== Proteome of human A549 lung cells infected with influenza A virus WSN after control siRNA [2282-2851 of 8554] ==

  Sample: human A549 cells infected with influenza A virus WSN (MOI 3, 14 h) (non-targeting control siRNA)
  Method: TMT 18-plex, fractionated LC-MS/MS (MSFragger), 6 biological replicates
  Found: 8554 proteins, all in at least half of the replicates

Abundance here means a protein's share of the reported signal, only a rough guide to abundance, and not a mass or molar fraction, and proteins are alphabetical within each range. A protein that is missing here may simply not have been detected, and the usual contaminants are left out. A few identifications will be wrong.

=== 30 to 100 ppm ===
  AARS2 [Q5JTZ9]
  ABCB7 [O75027]
  ABCB8 [Q9NUT2]
  ABCG2 [Q9UNQ0]
  ABHD10 [Q9NUJ1]
  ABR [Q12979]
  ACAP2 [Q15057]
  ACP1 [P24666]
  ACTR10 [Q9NZ32]
  ACTR1A [P61163]
  AFAP1 [Q8N556]
  AFG2A [Q8NB90]
  AGFG1 [P52594]
  AGPAT5 [Q9NUQ2]
  AKAP17A [Q02040]
  AKR1A1 [P14550]
  ALAS1 [P13196]
  ALDH1L2 [Q3SY69]
  ALDH6A1 [Q02252]
  ALG1 [Q9BT22]
  ALG2 [Q9H553]
  ALG5 [Q9Y673]
  ANAPC2 [Q9UJX6]
  ANAPC4 [Q9UJX5]
  ANAPC5 [Q9UJX4]
  AP3M1 [Q9Y2T2]
  APOOL [Q6UXV4]
  ARAF [P10398]
  ARFGAP2 [Q8N6H7]
  ARFGEF1 [Q9Y6D6]
  ARFIP1 [P53367]
  ARHGAP21 [Q5T5U3]
  ARHGEF10 [O15013]
  ARHGEF11 [O15085]
  ARHGEF12 [Q9NZN5]
  ARHGEF2 [Q92974]
  ARID2 [Q68CP9]
  ARL6IP4 [Q66PJ3]
  ARL8A [Q96BM9]
  ARMC10 [Q8N2F6]
  ARPC1B [O15143]
  ARPC3 [O15145]
  ASAH1 [Q13510]
  ASPSCR1 [Q9BZE9]
  ATM [Q13315]
  ATP2B4 [P23634]
  ATP5PF [P18859]
  ATP6AP1 [Q15904]
  ATP6V0D1 [P61421]
  ATP6V1H [Q9UI12]
  ATPAF2 [Q8N5M1]
  ATR [Q13535]
  BAZ2A [Q9UIF9]
  BCKDHA [P12694]
  BICC1 [Q9H694]
  BLMH [Q13867]
  BNIP1 [Q12981]
  BOLA3 [Q53S33]
  BPNT2 [Q9NX62]
  BRD3 [Q15059]
  BTF3L4 [Q96K17]
  C19orf53 [Q9UNZ5]
  C8orf82 [Q6P1X6]
  C9orf78 [Q9NZ63]
  CAB39 [Q9Y376]
  CAMK2D [Q13557]
  CARM1 [Q86X55]
  CASP8 [Q14790]
  CCDC12 [Q8WUD4]
  CCDC137 [Q6PK04]
  CCDC22 [O60826]
  CCNL1 [Q9UK58]
  CCNT1 [O60563]
  CCZ1B [P86790]
  CD38 [P28907]
  CD46 [P15529]
  CDC40 [O60508]
  CDC42BPA [Q5VT25]
  CDCA3 [Q99618]
  CDH1 [P12830]
  CDV3 [Q9UKY7]
  CENPF [P49454]
  CENPV [Q7Z7K6]
  CEP170 [Q5SW79]
  CERS2 [Q96G23]
  CFL2 [Q9Y281]
  CHMP2B [Q9UQN3]
  CHMP3 [Q9Y3E7]
  CHMP6 [Q96FZ7]
  CHTOP [Q9Y3Y2]
  CLCN7 [P51798]
  CLGN [O14967]
  CLIC4 [Q9Y696]
  CLIP2 [Q9UDT6]
  CLP1 [Q92989]
  CLTB [P09497]
  CMC1 [Q7Z7K0]
  CNN2 [Q99439]
  COA3 [Q9Y2R0]
  COA7 [Q96BR5]
  COMT [P21964]
  COQ5 [Q5HYK3]
  CORO1B [Q9BR76]
  CPNE2 [Q96FN4]
  CSNK2A2 [P19784]
  CTSA [P10619]
  CUL2 [Q13617]
  CUL5 [Q93034]
  CYB5A [P00167]
  CYRIB [Q9NUQ9]
  CZIB [Q9NWV4]
  DAAM1 [Q9Y4D1]
  DBNL [Q9UJU6]
  DCPS [Q96C86]
  DDX49 [Q9Y6V7]
  DHCR24 [Q15392]
  DHCR7 [Q9UBM7]
  DHODH [Q02127]
  DHRS3 [O75911]
  DHTKD1 [Q96HY7]
  DIP2B [Q9P265]
  DNAAF5 [Q86Y56]
  DNAJB14 [Q8TBM8]
  DNAJC19 [Q96DA6]
  DNAJC3 [Q13217]
  DNAJC9 [Q8WXX5]
  DOCK1 [Q14185]
  DOCK11 [Q5JSL3]
  DOCK6 [Q96HP0]
  DPM1 [O60762]
  DPP3 [Q9NY33]
  DPP9 [Q86TI2]
  EEFSEC [P57772]
  EFHD2 [Q96C19]
  EHD4 [Q9H223]
  EHHADH [Q08426]
  EHMT1 [Q9H9B1]
  EIF2AK4 [Q9P2K8]
  EIF2B5 [Q13144]
  EIF2D [P41214]
  EIF4E [P06730]
  EIF4G3 [O43432]
  EIF6 [P56537]
  ELOB [Q15370]
  ENAH [Q8N8S7]
  ENDOD1 [O94919]
  ENO3 [P13929]
  EP400 [Q96L91]
  ERAP1 [Q9NZ08]
  ERCC6L [Q2NKX8]
  EXD2 [Q9NVH0]
  EXOC6B [Q9Y2D4]
  EXOC7 [Q9UPT5]
  EXOC8 [Q8IYI6]
  EXOSC1 [Q9Y3B2]
  EXOSC4 [Q9NPD3]
  EXOSC6 [Q5RKV6]
  EXOSC7 [Q15024]
  FAM107B [Q9H098]
  FAM20B [O75063]
  FAM3C [Q92520]
  FAM91A1 [Q658Y4]
  FANCD2 [Q9BXW9]
  FAR1 [Q8WVX9]
  FAS [P25445]
  FASTKD1 [Q53R41]
  FASTKD5 [Q7L8L6]
  FCHO2 [Q0JRZ9]
  FGF2 [P09038]
  FHL2 [Q14192]
  FHOD1 [Q9Y613]
  FKBP1A [P62942]
  FN3KRP [Q9HA64]
  FOCAD [Q5VW36]
  FRYL [O94915]
  FYCO1 [Q9BQS8]
  GADD45GIP1 [Q8TAE8]
  GALNT14 [Q96FL9]
  GALNT4 [Q8N4A0]
  GAR1 [Q9NY12]
  GATAD2B [Q8WXI9]
  GBA1 [P04062]
  GBE1 [Q04446]
  GEMIN4 [P57678]
  GET3 [O43681]
  GFM2 [Q969S9]
  GHDC [Q8N2G8]
  GNA11 [P29992]
  GNG5 [P63218]
  GOLIM4 [O00461]
  GOPC [Q9HD26]
  GOT1 [P17174]
  GPATCH1 [Q9BRR8]
  GPRC5A [Q8NFJ5]
  GRAMD1A [Q96CP6]
  GRN [P28799]
  GTF2E2 [P29084]
  GTPBP10 [A4D1E9]
  GXYLT1 [Q4G148]
  HACD2 [Q6Y1H2]
  HBS1L [Q9Y450]
  HCCS [P53701]
  HDAC2 [Q92769]
  HDAC3 [O15379]
  HEBP1 [Q9NRV9]
  HIBADH [P31937]
  HINT1 [P49773]
  HINT2 [Q9BX68]
  HMGN3 [Q15651]
  HOOK3 [Q86VS8]
  HPGD [P15428]
  HSD17B8 [Q92506]
  HSPA14 [Q0VDF9]
  HTT [P42858]
  IBTK [Q9P2D0]
  IGF2BP2 [Q9Y6M1]
  IGSF3 [O75054]
  IMP4 [Q96G21]
  IMPA1 [P29218]
  INO80 [Q9ULG1]
  INPP5K [Q9BT40]
  INPPL1 [O15357]
  INTS12 [Q96CB8]
  INTS13 [Q9NVM9]
  INTS6 [Q9UL03]
  INTS8 [Q75QN2]
  IPO9 [Q96P70]
  IRF2BP1 [Q8IU81]
  IRF2BP2 [Q7Z5L9]
  ISCA2 [Q86U28]
  ITGA1 [P56199]
  ITPR1 [Q14643]
  ITPRIP [Q8IWB1]
  ITSN2 [Q9NZM3]
  JMJD1C [Q15652]
  KDSR [Q06136]
  KIAA1671 [Q9BY89]
  KIF13B [Q9NQT8]
  KIF16B [Q96L93]
  KIF1C [O43896]
  KIFBP [Q96EK5]
  KIFC3 [Q9BVG8]
  KLC2 [Q9H0B6]
  KPNA4 [O00629]
  KRAS [P01116]
  KRI1 [Q8N9T8]
  L2HGDH [Q9H9P8]
  LAMA5 [O15230]
  LAMP2 [P13473]
  LANCL1 [O43813]
  LDAH [Q9H6V9]
  LENG8 [Q96PV6]
  LIN7C [Q9NUP9]
  LLGL2 [Q6P1M3]
  LMCD1 [Q9NZU5]
  LPGAT1 [Q92604]
  LRRC8D [Q7L1W4]
  LSR [Q86X29]
  LSS [P48449]
  LTN1 [O94822]
  LYPLAL1 [Q5VWZ2]
  MAGED2 [Q9UNF1]
  MAIP1 [Q8WWC4]
  MAN2B1 [O00754]
  MAP2K1 [Q02750]
  MAPK1 [P28482]
  MARK2 [Q7KZI7]
  MBD2 [Q9UBB5]
  MBNL1 [Q9NR56]
  MBOAT7 [Q96N66]
  MCCC1 [Q96RQ3]
  MCM3AP [O60318]
  ME3 [Q16798]
  MECR [Q9BV79]
  MED23 [Q9ULK4]
  MEPCE [Q7L2J0]
  METAP1 [P53582]
  MFAP1 [P55081]
  MFSD10 [Q14728]
  MFSD9 [Q8NBP5]
  MGA [Q8IWI9]
  MICAL2 [O94851]
  MID1 [O15344]
  MLH1 [P40692]
  MMS19 [Q96T76]
  MORC3 [Q14149]
  MPDZ [O75970]
  MRM3 [Q9HC36]
  MRPL16 [Q9NX20]
  MRPL17 [Q9NRX2]
  MRPL18 [Q9H0U6]
  MRPL23 [Q16540]
  MRPL28 [Q13084]
  MRPL32 [Q9BYC8]
  MRPL40 [Q9NQ50]
  MRPL48 [Q96GC5]
  MRPL50 [Q8N5N7]
  MRPL53 [Q96EL3]
  MRPS11 [P82912]
  MRPS12 [O15235]
  MRPS21 [P82921]
  MSH3 [P20585]
  MTCH1 [Q9NZJ7]
  MTX1 [Q13505]
  MTX2 [O75431]
  MYCBP2 [O75592]
  MYDGF [Q969H8]
  MYO1D [O94832]
  MYO5C [Q9NQX4]
  NAA10 [P41227]
  NAE1 [Q13564]
  NAPG [Q99747]
  NCAPD3 [P42695]
  NCSTN [Q92542]
  NDUFA5 [Q16718]
  NDUFA8 [P51970]
  NDUFAF4 [Q9P032]
  NDUFB10 [O96000]
  NDUFB5 [O43674]
  NDUFB7 [P17568]
  NEDD4 [P46934]
  NEDD4L [Q96PU5]
  NELFE [P18615]
  NENF [Q9UMX5]
  NES [P48681]
  NFRKB [Q6P4R8]
  NFXL1 [Q6ZNB6]
  NGDN [Q8NEJ9]
  NGLY1 [Q96IV0]
  NIP7 [Q9Y221]
  NMI [Q13287]
  NOA1 [Q8NC60]
  NOL7 [Q9UMY1]
  NPC2 [P61916]
  NR0B1 [P51843]
  NRAS [P01111]
  NRP2 [O60462]
  NSUN5 [Q96P11]
  NT5DC1 [Q5TFE4]
  NT5DC3 [Q86UY8]
  NT5E [P21589]
  NUP37 [Q8NFH4]
  NUP42 [O15504]
  NUP58 [Q9BVL2]
  OGT [O15294]
  ORC3 [Q9UBD5]
  ORC4 [O43929]
  OS9 [Q13438]
  OTUB1 [Q96FW1]
  OTUD4 [Q01804]
  P3H1 [Q32P28]
  PAFAH1B3 [Q15102]
  PAK2 [Q13177]
  PALM2AKAP2 [Q9Y2D5]
  PAWR [Q96IZ0]
  PBK [Q96KB5]
  PDIA5 [Q14554]
  PDXDC1 [Q6P996]
  PDXK [O00764]
  PEBP1 [P30086]
  PEX11B [O96011]
  PFDN1 [O60925]
  PFDN4 [Q9NQP4]
  PFDN5 [Q99471]
  PFDN6 [O15212]
  PFN2 [P35080]
  PGP [A6NDG6]
  PHAX [Q9H814]
  PHF2 [O75151]
  PHLDB2 [Q86SQ0]
  PI4K2A [Q9BTU6]
  PICALM [Q13492]
  PIGK [Q92643]
  PIN4 [Q9Y237]
  PIR [O00625]
  PITPNM1 [O00562]
  PKN1 [Q16512]
  PKN2 [Q16513]
  PLCB4 [Q15147]
  PLD1 [Q13393]
  PLGRKT [Q9HBL7]
  PLPBP [O94903]
  PLS1 [Q14651]
  PLXNA1 [Q9UIW2]
  PNO1 [Q9NRX1]
  PODXL [O00592]
  POGZ [Q7Z3K3]
  POLD3 [Q15054]
  POLR1B [Q9H9Y6]
  POLR2C [P19387]
  POLR2E [P19388]
  POLR3B [Q9NW08]
  POLR3C [Q9BUI4]
  PPA1 [Q15181]
  PPAT [Q06203]
  PPFIA1 [Q13136]
  PPIE [Q9UNP9]
  PPIH [O43447]
  PPIP5K2 [O43314]
  PPP1CA [P62136]
  PPP1CC [P36873]
  PPP1R12C [Q9BZL4]
  PPP2R2A [P63151]
  PPP4C [P60510]
  PRKAA1 [Q13131]
  PRORP [O15091]
  PRRC2B [Q5JSZ5]
  PSMD7 [P51665]
  PTGFRN [Q9P2B2]
  PTP4A1 [Q93096]
  PTPA [Q15257]
  PTPN12 [Q05209]
  PTPN2 [P17706]
  PTPN23 [Q9H3S7]
  PTRHD1 [Q6GMV3]
  PYCR2 [Q96C36]
  QKI [Q96PU8]
  QNG1 [Q5T6V5]
  RAB1B [Q9H0U4]
  RAB21 [Q9UL25]
  RAB27B [O00194]
  RAB8B [Q92930]
  RABL6 [Q3YEC7]
  RANBP3 [Q9H6Z4]
  RAVER1 [Q8IY67]
  RB1 [P06400]
  RDH10 [Q8IZV5]
  RFC5 [P40937]
  RHOF [Q9HBH0]
  RIC8A [Q9NPQ8]
  RNASEH1 [O60930]
  RPAP3 [Q9H6T3]
  RPF1 [Q9H9Y2]
  RPP38 [P78345]
  RRP36 [Q96EU6]
  RSRC1 [Q96IZ7]
  RUSF1 [Q96GQ5]
  SACS [Q9NZJ4]
  SAR1B [Q9Y6B6]
  SBNO1 [A3KN83]
  SCAF4 [O95104]
  SCARB2 [Q14108]
  SCO1 [O75880]
  SCYL2 [Q6P3W7]
  SEC11A [P67812]
  SEC13 [P55735]
  SERPINB9 [P50453]
  SETD3 [Q86TU7]
  SFSWAP [Q12872]
  SGCD [Q92629]
  SGPP1 [Q9BX95]
  SH3GL1 [Q99961]
  SH3GLB2 [Q9NR46]
  SH3PXD2B [A1X283]
  SHANK2 [Q9UPX8]
  SHMT1 [P34896]
  SIRPA [P78324]
  SLC12A4 [Q9UP95]
  SLC25A22 [Q9H936]
  SLC2A3 [P11169]
  SLC38A10 [Q9HBR0]
  SLC39A7 [Q92504]
  SLC6A6 [P31641]
  SLU7 [O95391]
  SMAD3 [P84022]
  SMARCAL1 [Q9NZC9]
  SMARCD1 [Q96GM5]
  SMARCD2 [Q92925]
  SMARCE1 [Q969G3]
  SMG8 [Q8ND04]
  SNIP1 [Q8TAD8]
  SNX5 [Q9Y5X3]
  SPAG5 [Q96R06]
  SPATA20 [Q8TB22]
  SPTY2D1 [Q68D10]
  SQLE [Q14534]
  SRCAP [Q6ZRS2]
  SRPK2 [P78362]
  SRSF5 [Q13243]
  STAT6 [P42226]
  STAU2 [Q9NUL3]
  STBD1 [O95210]
  STEAP2 [Q8NFT2]
  STRN3 [Q13033]
  STX3 [Q13277]
  STX4 [Q12846]
  STXBP1 [P61764]
  SUN2 [Q9UH99]
  SWAP70 [Q9UH65]
  SYAP1 [Q96A49]
  SYNPO [Q8N3V7]
  SYNRG [Q9UMZ2]
  TAF1 [P21675]
  TAF2 [Q6P1X5]
  TAOK3 [Q9H2K8]
  TBCB [Q99426]
  TBCD [Q9BTW9]
  TCEAL4 [Q96EI5]
  TEX264 [Q9Y6I9]
  TFB1M [Q8WVM0]
  THOC3 [Q96J01]
  TJP2 [Q9UDY2]
  TLE1 [Q04724]
  TMED4 [Q7Z7H5]
  TMEM205 [Q6UW68]
  TMT1B [Q6UX53]
  TOMM34 [Q15785]
  TOPBP1 [Q92547]
  TPD52 [P55327]
  TPX2 [Q9ULW0]
  TRAF2 [Q12933]
  TRAPPC12 [Q8WVT3]
  TRIOBP [Q9H2D6]
  TRIR [Q9BQ61]
  TRMT5 [Q32P41]
  TRUB1 [Q8WWH5]
  TSNAX [Q99598]
  TTC19 [Q6DKK2]
  TTC5 [Q8N0Z6]
  TUBA4A [P68366]
  TUBB4B [P68371]
  TUBG1 [P23258]
  TUBGCP2 [Q9BSJ2]
  TUT7 [Q5VYS8]
  TXLNG [Q9NUQ3]
  TXNL1 [O43396]
  TXNRD2 [Q9NNW7]
  UBA3 [Q8TBC4]
  UBAC2 [Q8NBM4]
  UBE2L3 [P68036]
  UBE2Z [Q9H832]
  UBE4A [Q14139]
  UBN2 [Q6ZU65]
  UBQLN4 [Q9NRR5]
  UBR2 [Q8IWV8]
  UPF2 [Q9HAU5]
  UPP1 [Q16831]
  UQCRH [P07919]
  URI1 [O94763]
  USP3 [Q9Y6I4]
  USP47 [Q96K76]
  USP8 [P40818]
  VAMP7 [P51809]
  VASP [P50552]
  VBP1 [P61758]
  VPS4A [Q9UN37]
  VPS52 [Q8N1B4]
  VPS53 [Q5VIR6]
  VTA1 [Q9NP79]
  WAPL [Q7Z5K2]
  WASHC5 [Q12768]
  WDR5 [P61964]
  WDR74 [Q6RFH5]
  WIZ [O95785]
  WRNIP1 [Q96S55]
  WTAP [Q15007]
  XPOT [O43592]
  YES1 [P07947]
  YTHDC2 [Q9H6S0]
  ZC2HC1A [Q96GY0]
  ZC3H4 [Q9UPT8]
  ZC3H7A [Q8IWR0]
  ZC3H8 [Q8N5P1]
  ZC3HC1 [Q86WB0]
  ZCCHC8 [Q6NZY4]
  ZMYM2 [Q9UBW7]
  ZMYM3 [Q14202]
  ZNF207 [O43670]
  ZNF281 [Q9Y2X9]
  ZNF592 [Q92610]